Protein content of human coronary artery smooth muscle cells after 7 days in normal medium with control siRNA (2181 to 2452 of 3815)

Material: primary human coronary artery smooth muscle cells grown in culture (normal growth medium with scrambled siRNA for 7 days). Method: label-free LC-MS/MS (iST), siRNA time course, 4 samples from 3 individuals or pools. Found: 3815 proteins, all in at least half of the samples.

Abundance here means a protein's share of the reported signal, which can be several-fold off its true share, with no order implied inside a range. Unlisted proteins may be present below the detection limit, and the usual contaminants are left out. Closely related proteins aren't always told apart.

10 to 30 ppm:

| Gene or accession | Description |
| --- | --- |
| A0A087WV05 | c-Myc-binding protein |
| A0A140VK08 | Testicular secretory protein Li 8 |
| A0A1U9X7R2 | Guanine nucleotide-binding protein-like 1 |
| A0A1U9X8J5 | Zinc transporter SLC39A7 |
| A0A2I6U1K5 | Electron transfer flavoprotein dehydrogenase |
| A8K3B6 | Tyrosine-protein kinase |
| A8K3S1 | Glucosamine-6-phosphate isomerase |
| A8K5Y7 | cDNA FLJ78655, highly similar to Homo sapiens exportin 5 (XPO5), mRNA |
| A8K7D9 | Importin subunit alpha |
| A8K7N0 | cDNA FLJ75556, highly similar to Homo sapiens ribosomal protein L14, mRNA |
| A8K9D8 | cDNA FLJ78129, highly similar to Homo sapiens reversion-inducing-cysteine-rich protein with kazal motifs (RECK), mRNA |
| ABRAXAS2 | BRISC complex subunit Abraxas 2 |
| ACAP2 | Arf-GAP with coiled-coil, ANK repeat and PH domain-containing protein 2 |
| ACSL4 | Long-chain-fatty-acid--CoA ligase 4 |
| ACT | Actin-like protein |
| ACTR1B | Beta-centractin |
| ACYP2 | Acylphosphatase-2 |
| ADAM10 | Disintegrin and metalloproteinase domain-containing protein 10 |
| ADGRF5 | Adhesion G protein-coupled receptor F5 |
| AEBP1 | Adipocyte enhancer-binding protein 1 |
| AGL | Amylo-alpha-1, 6-glucosidase, 4-alpha-glucanotransferaseprovided |
| AGPS | Alkyldihydroxyacetonephosphate synthase, peroxisomal |
| AHCYL2 | Adenosylhomocysteinase 3 |
| ALG1 | Chitobiosyldiphosphodolichol beta-mannosyltransferase |
| ANK2 | Ankyrin-2 |
| ANKRD13A | Ankyrin repeat domain-containing protein 13A |
| ANXA10 | Annexin A10 |
| ANXA3 | Annexin A3 |
| AP2S1 | AP complex subunit sigma |
| APOO | MICOS complex subunit MIC26 |
| ARL8A | ADP-ribosylation factor-like 8A, isoform CRA_a |
| ARMC10 | Armadillo repeat-containing protein 10 |
| ARMCX3 | Armadillo repeat-containing X-linked protein 3 |
| ATIII-R2 | Antithrombin III isoform |
| ATP13A3 | Polyamine-transporting ATPase 13A3 |
| B2R5S3 | cDNA, FLJ92597, highly similar to Homo sapiens NFS1 nitrogen fixation 1 (S. cerevisiae) (NFS1), mRNA |
| B2R7C2 | cDNA, FLJ93375, highly similar to Homo sapiens ZW10, kinetochore associated, homolog (Drosophila) (ZW10), mRNA |
| B2RBH6 | cDNA, FLJ95513, highly similar to Homo sapiens cyclin fold protein 1 (CFP1), mRNA |
| B3GLCT | Beta-1,3-glucosyltransferase |
| B3KM43 | cDNA FLJ10228 fis, clone HEMBB1000119, highly similar to N-acetylserotonin O-methyltransferase-like protein |
| B3KQQ9 | cDNA PSEC0048 fis, clone NT2RP2000028, highly similar to Serine protease 23 |
| B3KUH0 | cDNA FLJ39883 fis, clone SPLEN2016268, highly similar to Protein CHMP7 |
| B4DRL5 | cDNA FLJ60834, highly similar to Engulfment and cell motility protein 2 (CED-12 homolog A) |
| B4DVR4 | cDNA FLJ60912, highly similar to Vinexin |
| B4E0B1 | cDNA FLJ52100 |
| B4E2A6 | cDNA FLJ55508, highly similar to Sad1/unc-84-like protein 2 |
| B4E2K2 | cDNA FLJ55665, highly similar to A-kinase anchor protein 2 |
| B7Z481 | cDNA FLJ54018, highly similar to PDZ and LIM domain protein 5 |
| B7Z6M0 | Peptidylprolyl isomerase |
| BCAR1 | Breast cancer anti-estrogen resistance protein 1 |
| BICC1 | Protein bicaudal C homolog 1 |
| BLOC1S4 | Biogenesis of lysosome-related organelles complex 1 subunit 4 |
| BRK1 | Protein BRICK1 |
| CAPN5 | Calpain-5 |
| CARMIL1 | F-actin-uncapping protein LRRC16A |
| CBR3 | Carbonyl reductase [NADPH] 3 |
| CBX1 | Chromobox protein homolog 1 |
| CCDC22 | Coiled-coil domain-containing protein 22 |
| CDC42EP3 | Cdc42 effector protein 3 |
| CHD4 | Chromodomain-helicase-DNA-binding protein 4 |
| CHMP6 | Charged multivesicular body protein 6 |
| CLPX | ClpX caseinolytic peptidase X homolog (E. coli), isoform CRA_a |
| CNOT1 | CCR4-NOT transcription complex subunit 1 |
| COG3 | Conserved oligomeric Golgi complex subunit 3 |
| CPSF6 | Cleavage and polyadenylation specificity factor subunit 6 |
| CPT2 | Carnitine O-palmitoyltransferase 2, mitochondrial |
| CRELD1 | Cysteine-rich with EGF-like domains 1, isoform CRA_b |
| DAP3 | Small ribosomal subunit protein mS29 |
| DCTD | Deoxycytidylate deaminase |
| DDX42 | ATP-dependent RNA helicase DDX42 |
| DEGS1 | Degenerative spermatocyte homolog 1, lipid desaturase (Drosophila), isoform CRA_a |
| DEK | Protein DEK |
| DENR | Density-regulated protein |
| DGKA | Diacylglycerol kinase |
| DHRS7B | Dehydrogenase/reductase SDR family member 7B |
| DHX29 | ATP-dependent RNA helicase DHX29 |
| DHX36 | ATP-dependent DNA/RNA helicase DHX36 |
| DIABLO | Diablo IAP-binding mitochondrial protein |
| DIAPH2 | DIAPH2 protein |
| DKFZp667H197 | RNA-binding protein 12 |
| DKFZp781N0678 | Inosine-5'-monophosphate dehydrogenase |
| DMD | Dystrophin |
| DNAJB1 | DnaJ homolog subfamily B member 1 |
| DOP1A | Protein dopey-1 |
| DST | Dystonin |
| DYNLT1 | Dynein light chain Tctex-type 1 |
| EFHD2 | EF-hand domain family, member D2, isoform CRA_a |
| EFL1 | Elongation factor-like GTPase 1 |
| EIF2B3 | Translation initiation factor eIF2B subunit gamma |
| EIF2B4 | Translation initiation factor eIF-2B subunit delta |
| EIF2B5 | Translation initiation factor eIF2B subunit epsilon |
| EIF3K | Eukaryotic translation initiation factor 3 subunit K |
| EIF4EBP1 | Eukaryotic translation initiation factor 4E-binding protein 1 |
| ELMOD2 | ELMO domain-containing protein 2 |
| EXOC8 | Exocyst complex component 8 |
| EXOSC6 | Exosome complex component MTR3 |
| FAHD2A | Fumarylacetoacetate hydrolase domain containing 2A, isoform CRA_a |
| FAM98A | Protein FAM98A |
| FBL | rRNA 2'-O-methyltransferase fibrillarin |
| FGD4 | FYVE, RhoGEF and PH domain-containing protein 4 |
| FHIP2A | FHF complex subunit HOOK interacting protein 2A |
| FKBP15 | Peptidylprolyl isomerase |
| FLJ10292 | Mago nashi protein |
| FNDC3A | Fibronectin type-III domain-containing protein 3A |
| FOCAD | Focadhesin |
| FSIP2 | Fibrous sheath-interacting protein 2 |
| FUCA1 | Tissue alpha-L-fucosidase |
| FUCA2 | Plasma alpha-L-fucosidase |
| GLRX5 | Glutaredoxin-related protein 5, mitochondrial |
| GMDS | GDP-mannose 4,6 dehydratase |
| GNPDA2 | Glucosamine-6-phosphate deaminase 2 |
| GOLPH3 | Golgi phosphoprotein 3 |
| GPC6 | Glypican-6 |
| GTF2I | General transcription factor II-I |
| HBEBP2BPA | HBeAg-binding protein 2 binding protein A |
| hCG_1640809 | HCG1640809, isoform CRA_b |
| hCG_1993905 | Sulfotransferase |
| hCG_2002731 | Protein pelota homolog |
| HINT2 | Adenosine 5'-monophosphoramidase HINT2 |
| HMGA2 | High mobility group protein HMGI-C |
| HMGB2 | High mobility group protein B2 |
| HPCAL1 | HPCAL1 protein |
| HSPA13 | Heat shock 70 kDa protein 13 |
| HSPC142 | HSPC142 protein, isoform CRA_a |
| IFI35 | Interferon-induced 35 kDa protein |
| IFIT3 | Interferon-induced protein with tetratricopeptide repeats 3, isoform CRA_a |
| IFIT5 | Interferon-induced protein with tetratricopeptide repeats 5 |
| IPO8 | Importin-8 |
| IPO9 | Importin-9 |
| ITPA | Nucleotide diphosphatase |
| KIF1BP | KIF1-binding protein |
| KRAS | V-Ki-ras2 Kirsten rat sarcoma viral oncogene homolog, isoform CRA_b |
| LDLR | Low-density lipoprotein receptor |
| LIN7A | Protein lin-7 homolog A |
| LIPA | Lysosomal acid lipase/cholesteryl ester hydrolase |
| LRP1B | Low-density lipoprotein receptor-related protein 1B |
| LSM7 | U6 snRNA-associated Sm-like protein LSm7 |
| LZTFL1 | Leucine zipper transcription factor-like protein 1 |
| MAN2A1 | Alpha-mannosidase 2 |
| MAPRE3 | Microtubule-associated protein RP/EB family member 3 |
| MCU | Calcium uniporter protein, mitochondrial |
| MFF | Mitochondrial fission factor |
| MGLL | Monoglyceride lipase |
| MIA2 | Melanoma inhibitory activity protein 2 |
| MINDY3 | Ubiquitin carboxyl-terminal hydrolase MINDY-3 |
| MRI1 | Methylthioribose-1-phosphate isomerase |
| MRPS26 | Small ribosomal subunit protein mS26 |
| MRVI1 | Protein MRVI1 |
| MTMR6 | Phosphatidylinositol-3,5-bisphosphate 3-phosphatase MTMR6 |
| MYL6B | Myosin light chain 6B |
| NASP | Nuclear autoantigenic sperm protein |
| NBAS | NBAS subunit of NRZ tethering complex |
| NDUFA13 | NADH dehydrogenase [ubiquinone] 1 alpha subcomplex subunit 13 |
| NDUFB3 | NADH dehydrogenase [ubiquinone] 1 beta subcomplex subunit 3 |
| NDUFB4 | NADH dehydrogenase [ubiquinone] 1 beta subcomplex subunit 4 |
| NDUFB7 | NADH dehydrogenase [ubiquinone] 1 beta subcomplex subunit 7 |
| NECAP2 | Adaptin ear-binding coat-associated protein 2 |
| NECTIN2 | Nectin-2 |
| NFASC | Neurofascin |
| NFU1 | NFU1 iron-sulfur cluster scaffold homolog, mitochondrial |
| NIT1 | Deaminated glutathione amidase |
| NUDCD2 | NudC domain-containing protein 2 |
| NUDT4B | Diphosphoinositol polyphosphate phosphohydrolase NUDT4B |
| NUFIP2 | FMR1-interacting protein NUFIP2 |
| NUMB | Protein numb homolog |
| NUP133 | Nuclear pore complex protein Nup133 |
| NUP58 | Nucleoporin p58/p45 |
| NUP98 | Nuclear pore complex protein Nup98-Nup96 |
| PACSIN3 | Protein kinase C and casein kinase substrate in neurons 3, isoform CRA_b |
| PCNP | PEST proteolytic signal-containing nuclear protein |
| PDCL3 | Phosducin-like protein 3 |
| PEX14 | Peroxisomal membrane protein PEX14 |
| PGAM5 | Serine/threonine-protein phosphatase PGAM5, mitochondrial |
| PHB | Prohibitin, isoform CRA_a |
| PHLDB2 | Pleckstrin homology-like domain family B member 2 |
| PKN1 | Serine/threonine-protein kinase N1 |
| PLIN2 | Perilipin-2 |
| PLPP3 | Phospholipid phosphatase 3 |
| PMPCB | Mitochondrial-processing peptidase subunit beta |
| POLR2B | DNA-directed RNA polymerase II subunit RPB2 |
| PPFIA1 | Liprin-alpha-1 |
| PPP1CC | Serine/threonine-protein phosphatase PP1-gamma catalytic subunit |
| PPP1R12B | Protein phosphatase 1 regulatory subunit 12B |
| PPP1R21 | Protein phosphatase 1 regulatory subunit 21 |
| PPP6R3 | Serine/threonine-protein phosphatase 6 regulatory subunit 3 |
| PPT1 | Palmitoyl-protein thioesterase 1 |
| PRELP | Prolargin |
| PRNP | Major prion protein |
| PRRC2B | Protein PRRC2B |
| PSMD10 | 26S proteasome non-ATPase regulatory subunit 10 |
| PTER | N-acetyltaurine hydrolase |
| PTRH2 | Peptidyl-tRNA hydrolase 2, mitochondrial |
| Q71U02 | Regulatory myosin light chain long version |
| Q8TA92 | Similar to AFG3 ATPase family gene 3-like 2 (Yeast) |
| Q96DP0 | cDNA FLJ31479 fis, clone NT2NE2001634, moderately similar to NADH-UBIQUINONE OXIDOREDUCTASE 9 KD SUBUNIT |
| RAB27B | Ras-related protein Rab-27B |
| RAB8A | Ras-related protein Rab-8A |
| RALB | V-ral simian leukemia viral oncogene homolog B (Ras related GTP binding protein), isoform CRA_a |
| RANBP3 | Ran-binding protein 3 |
| RBM25 | RNA-binding protein 25 |
| RELCH | RAB11-binding protein RELCH |
| RHOT2 | Mitochondrial Rho GTPase 2 |
| RILPL1 | RILP-like protein 1 |
| RNPS1 | RNA-binding protein with serine-rich domain 1 |
| RRS1 | Ribosome biogenesis regulatory protein homolog |
| SAMD9 | Sterile alpha motif domain-containing protein 9 |
| SARM1 | NAD(+) hydrolase SARM1 |
| SERPINB9 | Serpin B9 |
| SF1 | Splicing factor 1, isoform CRA_h |
| SF3B4 | Splicing factor 3B subunit 4 |
| SF3B5 | Splicing factor 3B subunit 5 |
| SFRS4 | Splicing factor, arginine/serine-rich 4, isoform CRA_b |
| SH3GLB2 | Endophilin-B2 |
| SIAE | Sialate O-acetylesterase |
| SIGMAR1 | Sigma non-opioid intracellular receptor 1 |
| SIL1 | Nucleotide exchange factor SIL1 |
| SIRPA | Tyrosine-protein phosphatase non-receptor type substrate 1 |
| SLC35B2 | Adenosine 3'-phospho 5'-phosphosulfate transporter 1 |
| SLC38A2 | Solute carrier family 38, member 2, isoform CRA_b |
| SLC9A3R2 | SLC9A3R2 protein |
| SMARCD3 | SWI/SNF-related matrix-associated actin-dependent regulator of chromatin subfamily D member 3 |
| SNRPF | Small nuclear ribonucleoprotein F |
| SNX17 | Sorting nexin-17 |
| SOD3 | Extracellular superoxide dismutase [Cu-Zn] |
| SPATS2L | SPATS2-like protein |
| SRGAP2 | SLIT-ROBO Rho GTPase-activating protein 2 |
| SRP19 | Signal recognition particle 19 kDa protein |
| SRPK2 | SFRS protein kinase 2, isoform CRA_b |
| STIM1 | STIM1L |
| STK10 | Serine/threonine-protein kinase 10 |
| STK38L | Serine/threonine-protein kinase 38-like |
| STX5 | Syntaxin-5 |
| SYNJ2BP-COX16 | SYNJ2BP-COX16 readthrough |
| SZRD1 | SUZ RNA-binding domain-containing |
| TAP1 | Antigen peptide transporter 1 |
| TIGAR | Fructose-2,6-bisphosphatase TIGAR |
| TMEM2 | Transmembrane protein 2, isoform CRA_b |
| TMEM205 | Transmembrane protein 205 |
| TMX2 | Thioredoxin-related transmembrane protein 2 |
| TRAPPC6B | Trafficking protein particle complex subunit 6B |
| TUBGCP2 | Gamma-tubulin complex component 2 |
| U2AF1 | U2 small nuclear RNA auxillary factor 1 isoform a |
| UBA7 | Ubiquitin-like modifier-activating enzyme 7 |
| UBE2H | Ubiquitin-conjugating enzyme E2 H |
| UBXN4 | UBX domain-containing protein 4 |
| UFC1 | Ubiquitin-fold modifier-conjugating enzyme 1 |
| UMPS | Uridine monophosphate synthetase isoform I |
| USP47 | Ubiquitin carboxyl-terminal hydrolase 47 |
| UTP14A | U3 small nucleolar RNA-associated protein 14 homolog A |
| VPS18 | Vacuolar protein sorting protein 18, isoform CRA_d |
| WASHC3 | WASH complex subunit 3 |
| WASL | Actin nucleation-promoting factor WASL |
| WNK1 | WNK lysine deficient protein kinase 1, isoform CRA_b |
| YIF1B | Protein YIF1B |

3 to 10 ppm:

| Gene name | Protein |
| --- | --- |
| A8K4K1 | cDNA FLJ78216, highly similar to Homo sapiens lysosomal neuraminidase, mRNA |
| ATP6AP2 | Renin receptor |
| CHMP2B | Chromatin modifying protein 2B |
| COG1 | Conserved oligomeric Golgi complex subunit 1 |
| CUL1 | Cullin 1 |
| CXCL6 | C-X-C motif chemokine 6 |
| GNA13 | Guanine nucleotide binding protein (G protein), alpha 13, isoform CRA_a |
| HNMT | Histamine N-methyltransferase |
| IFITM2 | IFITM2 protein |
| MBOAT7 | Membrane-bound acylglycerophosphatidylinositol O-acyltransferase MBOAT7 |
| ME2 | NAD-dependent malic enzyme, mitochondrial |
| NCDN | Neurochondrin |
| NEK9 | NIMA (Never in mitosis gene a)-related kinase 9, isoform CRA_a |
| OGT | UDP-N-acetylglucosamine--peptide N-acetylglucosaminyltransferase 110 kDa subunit |
| STK39 | STE20/SPS1-related proline-alanine-rich protein kinase |
| STRN | Striatin |
| SULT1E1 | Sulfotransferase 1E1 |
| TMEM167A | Protein kish-A |